Title: Danio rerio rpl28 (Large ribosomal subunit protein eL28)

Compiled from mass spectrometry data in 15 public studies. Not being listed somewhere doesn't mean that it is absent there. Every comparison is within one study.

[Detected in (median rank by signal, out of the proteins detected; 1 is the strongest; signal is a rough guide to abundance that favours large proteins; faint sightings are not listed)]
- endothelial cells	#77 of 2000 (1 study)
- PAC2 cells	#200 of 6400 (1 study)
- larva	#140 of 1300 (1 study)
- liver	#260 of 3000 (2 studies, 140 to 370)
- embryo	#240 of 1500 (3 studies, 89 to 310)
- larval trunk	#540 of 5700 (1 study)
- atrium	#680 of 5300 (1 study)
- ventricle	#740 of 5000 (1 study)
- heart	#480 of 1200 (1 study)
- heart atrium	#450 of 830 (1 study)
- testis	#560 of 1100 (1 study)
- eye	#1200 of 2700 (1 study)
- sperm	#1700 of 4700 (1 study)

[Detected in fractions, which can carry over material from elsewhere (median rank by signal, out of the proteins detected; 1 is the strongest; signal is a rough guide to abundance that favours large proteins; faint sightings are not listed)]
- lens, cortex	#250 of 1600 (1 study)

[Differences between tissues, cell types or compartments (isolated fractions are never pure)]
- lens of adult wild-type AB zebrafish; lens nucleus vs lens cortex: 1.9× lower (n=3)